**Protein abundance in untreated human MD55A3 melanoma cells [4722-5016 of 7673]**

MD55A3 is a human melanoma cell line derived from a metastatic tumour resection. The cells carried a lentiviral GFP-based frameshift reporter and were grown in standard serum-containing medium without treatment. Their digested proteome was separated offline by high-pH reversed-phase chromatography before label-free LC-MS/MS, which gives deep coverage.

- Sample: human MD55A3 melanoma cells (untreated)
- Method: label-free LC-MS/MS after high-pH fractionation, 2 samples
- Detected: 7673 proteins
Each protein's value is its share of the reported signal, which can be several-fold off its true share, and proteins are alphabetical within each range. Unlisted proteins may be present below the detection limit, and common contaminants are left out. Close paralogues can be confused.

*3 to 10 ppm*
gene,protein_id,protein
A0A0A0MRY4,A0A0A0MRY4,Spermatogenesis-associated protein 13
ABCD1,P33897,ATP-binding cassette sub-family D member 1
ABRACL,Q9P1F3,Costars family protein ABRACL
ACAN,P16112,Aggrecan core protein
ACAP3,Q96P50,"Arf-GAP with coiled-coil, ANK repeat and PH domain-containing protein 3"
ACTR10,Q9NZ32,Actin-related protein 10
AFF4,Q9UHB7,AF4/FMR2 family member 4
AGPAT5,Q9NUQ2,1-acyl-sn-glycerol-3-phosphate acyltransferase epsilon
AKAP17A,Q02040,A-kinase anchor protein 17A
ANAPC5,Q9UJX4,Anaphase-promoting complex subunit 5
ANKRD39,Q53RE8,Ankyrin repeat domain-containing protein 39
APC2,O95996,Adenomatous polyposis coli protein 2
ARAP1,Q96P48,"Arf-GAP with Rho-GAP domain, ANK repeat and PH domain-containing protein 1"
ARF6,P62330,ADP-ribosylation factor 6
ARHGAP21,Q5T5U3,Rho GTPase-activating protein 21
ARIH1,Q9Y4X5,E3 ubiquitin-protein ligase ARIH1
ARMC8,Q8IUR7,Armadillo repeat-containing protein 8
ASCC2,Q9H1I8,Activating signal cointegrator 1 complex subunit 2
ASXL1,Q8IXJ9,Polycomb group protein ASXL1
ATF2,P15336,Cyclic AMP-dependent transcription factor ATF-2
ATF6,P18850,Cyclic AMP-dependent transcription factor ATF-6 alpha
BCAR3,O75815,Breast cancer anti-estrogen resistance protein 3
BCL3,P20749,B-cell lymphoma 3 protein
BNIP1,Q12981,Vesicle transport protein SEC20
BPHL,Q86WA6,Serine hydrolase BPHL
BRF1,Q92994,Transcription factor IIIB 90 kDa subunit
BUD13,Q9BRD0,BUD13 homolog
C15orf40,Q8WUR7,UPF0235 protein C15orf40
C1orf174,Q8IYL3,UPF0688 protein C1orf174
C1orf52,Q8N6N3,UPF0690 protein C1orf52
C2CD5,Q86YS7,C2 domain-containing protein 5
CAMKK2,Q96RR4,Calcium/calmodulin-dependent protein kinase kinase 2
CAMLG,P49069,Guided entry of tail-anchored proteins factor CAMLG
CAPN15,O75808,Calpain-15
CAPN7,Q9Y6W3,Calpain-7
CARD19,Q96LW7,Caspase recruitment domain-containing protein 19
CASP8AP2,Q9UKL3,CASP8-associated protein 2
CCDC92,Q53HC0,Coiled-coil domain-containing protein 92
CDH13,P55290,Cadherin-13
CDK14,O94921,Cyclin-dependent kinase 14
CDKN2AIPNL,Q96HQ2,CDKN2AIP N-terminal-like protein
CENPH,Q9H3R5,Centromere protein H
CENPT,Q96BT3,Centromere protein T
CEP290,O15078,Centrosomal protein of 290 kDa
CEP76,Q8TAP6,Centrosomal protein of 76 kDa
CFAP20,Q9Y6A4,Cilia- and flagella-associated protein 20
CHCHD6,Q9BRQ6,MICOS complex subunit MIC25
CHEK2,O96017,Serine/threonine-protein kinase Chk2
CIAO2A,Q9H5X1,Cytosolic iron-sulfur assembly component 2A
CLCN2,P51788,Chloride channel protein 2
CLP1,Q92989,Polyribonucleotide 5'-hydroxyl-kinase Clp1
CLUAP1,Q96AJ1,Clusterin-associated protein 1
CMPK2,Q5EBM0,"UMP-CMP kinase 2, mitochondrial"
CNOT10,Q9H9A5,CCR4-NOT transcription complex subunit 10
COG6,Q9Y2V7,Conserved oligomeric Golgi complex subunit 6
CREB3L2,Q70SY1,Cyclic AMP-responsive element-binding protein 3-like protein 2
CRTC1,Q6UUV9,CREB-regulated transcription coactivator 1
CTU2,Q2VPK5,Cytoplasmic tRNA 2-thiolation protein 2
CUEDC2,Q9H467,CUE domain-containing protein 2
DAAM2,Q86T65,Disheveled-associated activator of morphogenesis 2
DDIT4,Q9NX09,DNA damage-inducible transcript 4 protein
DGKZ,Q13574,Diacylglycerol kinase zeta
DGLUCY,Q7Z3D6,"D-glutamate cyclase, mitochondrial"
DIXDC1,Q155Q3,Dixin
DKK3,Q9UBP4,Dickkopf-related protein 3
DMAC2,Q9NW81,Distal membrane-arm assembly complex protein 2
DNAH2,Q9P225,Dynein axonemal heavy chain 2
DPH5,Q9H2P9,Diphthine methyl ester synthase
DPM1,O60762,Dolichol-phosphate mannosyltransferase subunit 1
DPP7,Q9UHL4,Dipeptidyl peptidase 2
DTWD2,Q8NBA8,tRNA-uridine aminocarboxypropyltransferase 2
ELF2,Q15723,ETS-related transcription factor Elf-2
ENGASE,Q8NFI3,Cytosolic endo-beta-N-acetylglucosaminidase
EPC2,Q52LR7,Enhancer of polycomb homolog 2
ERBB2,P04626,Receptor tyrosine-protein kinase erbB-2
ERCC1,P07992,DNA excision repair protein ERCC-1
ERO1B,Q86YB8,ERO1-like protein beta
ETV3,P41162,ETS translocation variant 3
EVI5,O60447,Ecotropic viral integration site 5 protein homolog
EXD2,Q9NVH0,Exonuclease 3'-5' domain-containing protein 2
EXOC2,Q96KP1,Exocyst complex component 2
FADS1,A0A0A0MR51,Acyl-CoA (8-3)-desaturase
FAM111B,Q6SJ93,Serine protease FAM111B
FAM120C,Q9NX05,Constitutive coactivator of PPAR-gamma-like protein 2
FAM193A,P78312,Protein FAM193A
FAM76A,Q8TAV0,Protein FAM76A
FAM76B,Q5HYJ3,Protein FAM76B
FAM83D,Q9H4H8,Protein FAM83D
FAM8A1,Q9UBU6,Protein FAM8A1
FAM98C,Q17RN3,Protein FAM98C
FAT1,Q14517,Protocadherin Fat 1
FBXO11,Q86XK2,F-box only protein 11
FGF2,P09038,Fibroblast growth factor 2
FIS1,Q9Y3D6,Mitochondrial fission 1 protein
FLRT3,Q9NZU0,Leucine-rich repeat transmembrane protein FLRT3
FNBP1,Q96RU3,Formin-binding protein 1
FPGS,Q05932,"Folylpolyglutamate synthase, mitochondrial"
GBP2,P32456,Guanylate-binding protein 2
GCN1,Q92616,Stalled ribosome sensor GCN1
GLA,P06280,Alpha-galactosidase A
GMEB2,Q9UKD1,Glucocorticoid modulatory element-binding protein 2
GMIP,Q9P107,GEM-interacting protein
GNA11,P29992,Guanine nucleotide-binding protein subunit alpha-11
GNPAT,O15228,Dihydroxyacetone phosphate acyltransferase
GPX8,Q8TED1,Probable glutathione peroxidase 8
GTF2H3,Q13889,General transcription factor IIH subunit 3
GTPBP2,Q9BX10,GTP-binding protein 2
H3BN98,H3BN98,40S ribosomal protein S15a
HCFC2,Q9Y5Z7,Host cell factor 2
HDAC5,Q9UQL6,Histone deacetylase 5
HDAC7,Q8WUI4,Histone deacetylase 7
HEATR5B,Q9P2D3,HEAT repeat-containing protein 5B
HIRA,P54198,Protein HIRA
HMGN3,Q15651,High mobility group nucleosome-binding domain-containing protein 3
HOXC4,P09017,Homeobox protein Hox-C4
ICE1,Q9Y2F5,Little elongation complex subunit 1
IDE,P14735,Insulin-degrading enzyme
IFT172,Q9UG01,Intraflagellar transport protein 172 homolog
IFT20,Q8IY31,Intraflagellar transport protein 20 homolog
IGFBP2,P18065,Insulin-like growth factor-binding protein 2
IGFBP3,P17936,Insulin-like growth factor-binding protein 3
IGSF3,O75054,Immunoglobulin superfamily member 3
IKBKB,O14920,Inhibitor of nuclear factor kappa-B kinase subunit beta
INPP4B,O15327,Inositol polyphosphate 4-phosphatase type II
INTS12,Q96CB8,Integrator complex subunit 12
IRF9,Q00978,Interferon regulatory factor 9
JADE2,Q9NQC1,E3 ubiquitin-protein ligase Jade-2
KANSL2,Q9H9L4,KAT8 regulatory NSL complex subunit 2
KIAA1549L,Q6ZVL6,UPF0606 protein KIAA1549L
KIF21A,Q7Z4S6,Kinesin-like protein KIF21A
L3MBTL3,Q96JM7,Lethal(3)malignant brain tumor-like protein 3
LAMTOR4,Q0VGL1,Ragulator complex protein LAMTOR4
LARS2,Q15031,"Leucine--tRNA ligase, mitochondrial"
LIN28B,Q6ZN17,Protein lin-28 homolog B
LIN9,Q5TKA1,Protein lin-9 homolog
LMAN2,Q12907,Vesicular integral-membrane protein VIP36
LPIN2,Q92539,Phosphatidate phosphatase LPIN2
LRCH1,Q9Y2L9,Leucine-rich repeat and calponin homology domain-containing protein 1
MALT1,Q9UDY8,Mucosa-associated lymphoid tissue lymphoma translocation protein 1
MAML2,Q8IZL2,Mastermind-like protein 2
MAP2K7,O14733,Dual specificity mitogen-activated protein kinase kinase 7
MAP3K2,Q9Y2U5,Mitogen-activated protein kinase kinase kinase 2
MAP4K3,Q8IVH8,Mitogen-activated protein kinase kinase kinase kinase 3
MCFD2,Q8NI22,Multiple coagulation factor deficiency protein 2
MED21,Q13503,Mediator of RNA polymerase II transcription subunit 21
MED30,Q96HR3,Mediator of RNA polymerase II transcription subunit 30
MFN1,Q8IWA4,Mitofusin-1
MICA,Q29983,MHC class I polypeptide-related sequence A
MINDY4,Q4G0A6,Probable ubiquitin carboxyl-terminal hydrolase MINDY-4
MITD1,Q8WV92,MIT domain-containing protein 1
MMAA,Q8IVH4,"Methylmalonic aciduria type A protein, mitochondrial"
MMS19,Q96T76,MMS19 nucleotide excision repair protein homolog
MPHOSPH8,Q99549,M-phase phosphoprotein 8
MRGBP,Q9NV56,MRG/MORF4L-binding protein
MRPL34,Q9BQ48,Large ribosomal subunit protein bL34m
MSL1,Q68DK7,Male-specific lethal 1 homolog
MT-ATP8,P03928,ATP synthase F(0) complex subunit 8
MTPAP,Q9NVV4,"Poly(A) RNA polymerase, mitochondrial"
MTSS2,Q765P7,Protein MTSS 2
MUTYH,Q9UIF7,Adenine DNA glycosylase
NAT14,Q8WUY8,Probable N-acetyltransferase 14
NBR1,Q14596,Next to BRCA1 gene 1 protein
NCBP2AS2,Q69YL0,Protein NCBP2AS2
NECTIN2,Q92692,Nectin-2
NF1,P21359,Neurofibromin
NKAP,Q8N5F7,NF-kappa-B-activating protein
NOTCH2,Q04721,Neurogenic locus notch homolog protein 2
NPC2,P61916,NPC intracellular cholesterol transporter 2
NPTN,Q9Y639,Neuroplastin
NRBF2,Q96F24,Nuclear receptor-binding factor 2
NRP1,O14786,Neuropilin-1
ORC4,O43929,Origin recognition complex subunit 4
OTUD5,Q96G74,OTU domain-containing protein 5
PARD6B,Q9BYG5,Partitioning defective 6 homolog beta
PARG,Q86W56,Poly(ADP-ribose) glycohydrolase
PARP4,Q9UKK3,Protein mono-ADP-ribosyltransferase PARP4
PCIF1,Q9H4Z3,mRNA (2'-O-methyladenosine-N(6)-)-methyltransferase
PDE4A,P27815,"3',5'-cyclic-AMP phosphodiesterase 4A"
PDE6D,O43924,"Retinal rod rhodopsin-sensitive cGMP 3',5'-cyclic phosphodiesterase subunit delta"
PDRG1,Q9NUG6,p53 and DNA damage-regulated protein 1
PDZRN3,Q9UPQ7,E3 ubiquitin-protein ligase PDZRN3
PHF10,Q8WUB8,PHD finger protein 10
PHF20,Q9BVI0,PHD finger protein 20
PHKA1,P46020,"Phosphorylase b kinase regulatory subunit alpha, skeletal muscle isoform"
PI4K2A,Q9BTU6,Phosphatidylinositol 4-kinase type 2-alpha
PIEZO1,Q92508,Piezo-type mechanosensitive ion channel component 1
PIGT,Q969N2,GPI-anchor transamidase component PIGT
PIP4P2,Q8N4L2,"Type 2 phosphatidylinositol 4,5-bisphosphate 4-phosphatase"
PLEKHA1,Q9HB21,Pleckstrin homology domain-containing family A member 1
PNRC1,Q12796,Proline-rich nuclear receptor coactivator 1
PPP2R5C,Q13362,Serine/threonine-protein phosphatase 2A 56 kDa regulatory subunit gamma isoform
PPP3CB,P16298,Serine/threonine-protein phosphatase 2B catalytic subunit beta isoform
PRR14,Q9BWN1,Proline-rich protein 14
PRXL2B,Q8TBF2,Prostamide/prostaglandin F synthase
PSMC3IP,Q9P2W1,Homologous-pairing protein 2 homolog
PTDSS1,P48651,Phosphatidylserine synthase 1
PTGS2,P35354,Prostaglandin G/H synthase 2
PTPMT1,Q8WUK0,Phosphatidylglycerophosphatase and protein-tyrosine phosphatase 1
PTPRA,P18433,Receptor-type tyrosine-protein phosphatase alpha
PTPRK,Q15262,Receptor-type tyrosine-protein phosphatase kappa
PTTG1IP,P53801,Pituitary tumor-transforming gene 1 protein-interacting protein
QRICH1,Q2TAL8,Transcriptional regulator QRICH1
QSOX2,Q6ZRP7,Sulfhydryl oxidase 2
RAB24,Q969Q5,Ras-related protein Rab-24
RAPGEF2,Q9Y4G8,Rap guanine nucleotide exchange factor 2
RASA3,Q14644,Ras GTPase-activating protein 3
RASSF1,Q9NS23,Ras association domain-containing protein 1
RBMX2,Q9Y388,"RNA-binding motif protein, X-linked 2"
RELCH,Q9P260,RAB11-binding protein RELCH
RFLNB,Q8N5W9,Refilin-B
RIT1,Q92963,GTP-binding protein Rit1
RPS6KB1,P23443,Ribosomal protein S6 kinase beta-1
RRAS,P10301,Ras-related protein R-Ras
RSU1,Q15404,Ras suppressor protein 1
RWDD4,Q6NW29,RWD domain-containing protein 4
SACM1L,Q9NTJ5,Phosphatidylinositol-3-phosphatase SAC1
SECISBP2L,Q93073,Selenocysteine insertion sequence-binding protein 2-like
SENP6,Q9GZR1,Sentrin-specific protease 6
SESN2,P58004,Sestrin-2
SGK1,O00141,Serine/threonine-protein kinase Sgk1
SGO2,Q562F6,Shugoshin 2
SH2B1,Q9NRF2,SH2B adapter protein 1
SIVA1,O15304,Apoptosis regulatory protein Siva
SKA2,Q8WVK7,Spindle and kinetochore-associated protein 2
SLC12A4,Q9UP95,Solute carrier family 12 member 4
SLC30A9,Q6PML9,"Proton-coupled zinc antiporter SLC30A9, mitochondrial"
SMAP1,Q8IYB5,Stromal membrane-associated protein 1
SMG5,Q9UPR3,Nonsense-mediated mRNA decay factor SMG5
SMIM20,Q8N5G0,Small integral membrane protein 20
SNX30,Q5VWJ9,Sorting nexin-30
SPICE1,Q8N0Z3,Spindle and centriole-associated protein 1
SPPL2A,Q8TCT8,Signal peptide peptidase-like 2A
SPTBN2,O15020,"Spectrin beta chain, non-erythrocytic 2"
SS18L2,Q9UHA2,SS18-like protein 2
ST3GAL4,Q11206,"CMP-N-acetylneuraminate-beta-galactosamide-alpha-2,3-sialyltransferase 4"
ST8SIA5,O15466,"Alpha-2,8-sialyltransferase 8E"
STIM1,Q13586,Stromal interaction molecule 1
STMN3,Q9NZ72,Stathmin-3
STX16,O14662,Syntaxin-16
STX18,Q9P2W9,Syntaxin-18
SUPT20H,Q8NEM7,Transcription factor SPT20 homolog
SYNC,Q9H7C4,Syncoilin
SYNPO,Q8N3V7,Synaptopodin
SYVN1,Q86TM6,E3 ubiquitin-protein ligase synoviolin
TAGLN,Q01995,Transgelin
TASOR2,Q5VWN6,Protein TASOR 2
TCF3,X6REB3,Transcription factor E2-alpha
TENT4B,Q8NDF8,Terminal nucleotidyltransferase 4B
TGFA,P01135,Protransforming growth factor alpha
TGIF1,Q15583,Homeobox protein TGIF1
TGS1,Q96RS0,Trimethylguanosine synthase
THAP4,Q8WY91,Peroxynitrite isomerase THAP4
THTPA,Q9BU02,Thiamine-triphosphatase
TIMM23B/TIMM23,Q5SRD1,Mitochondrial import inner membrane translocase subunit Tim23B
TMEM120A,Q9BXJ8,Transmembrane protein 120A
TOM1L1,O75674,TOM1-like protein 1
TPBG,Q13641,Trophoblast glycoprotein
TPMT,P51580,Thiopurine S-methyltransferase
TRABD,Q9H4I3,TraB domain-containing protein
TRAF6,Q9Y4K3,TNF receptor-associated factor 6
TRIM26,Q12899,Tripartite motif-containing protein 26
TRIM58,Q8NG06,E3 ubiquitin-protein ligase TRIM58
TRIO,O75962,Triple functional domain protein
TRIT1,Q9H3H1,tRNA dimethylallyltransferase
TRPS1,Q9UHF7,Zinc finger transcription factor Trps1
TSC22D1,Q15714,TSC22 domain family protein 1
TSR2,Q969E8,Pre-rRNA-processing protein TSR2 homolog
TTC17,Q96AE7,Tetratricopeptide repeat protein 17
TTC39C,Q8N584,Tetratricopeptide repeat protein 39C
TUSC1,Q2TAM9,Tumor suppressor candidate gene 1 protein
UBXN7,O94888,UBX domain-containing protein 7
UGGT2,Q9NYU1,UDP-glucose:glycoprotein glucosyltransferase 2
USP1,O94782,Ubiquitin carboxyl-terminal hydrolase 1
USP24,Q9UPU5,Ubiquitin carboxyl-terminal hydrolase 24
USP33,Q8TEY7,Ubiquitin carboxyl-terminal hydrolase 33
USP9X,Q93008,Ubiquitin carboxyl-terminal hydrolase 9X
VEZF1,Q14119,Vascular endothelial zinc finger 1
VPS13D,Q5THJ4,Intermembrane lipid transfer protein VPS13D
VPS33A,Q96AX1,Vacuolar protein sorting-associated protein 33A
VPS53,Q5VIR6,Vacuolar protein sorting-associated protein 53 homolog
WARS2,Q9UGM6,"Tryptophan--tRNA ligase, mitochondrial"
WBP2,Q969T9,WW domain-binding protein 2
WBP4,O75554,WW domain-binding protein 4
WRN,Q14191,Bifunctional 3'-5' exonuclease/ATP-dependent helicase WRN
ZC3H6,P61129,Zinc finger CCCH domain-containing protein 6
ZDHHC5,Q9C0B5,Palmitoyltransferase ZDHHC5
ZNF131,P52739,Zinc finger protein 131
ZNF280D,Q6N043,Zinc finger protein 280D
ZNF292,O60281,Zinc finger protein 292
ZNF516,Q92618,Zinc finger protein 516
ZNF697,Q5TEC3,Zinc finger protein 697
ZNF771,Q7L3S4,Zinc finger protein 771
ZNFX1,Q9P2E3,NFX1-type zinc finger-containing protein 1
ZSWIM8,A7E2V4,Zinc finger SWIM domain-containing protein 8
ZWILCH,Q9H900,Protein zwilch homolog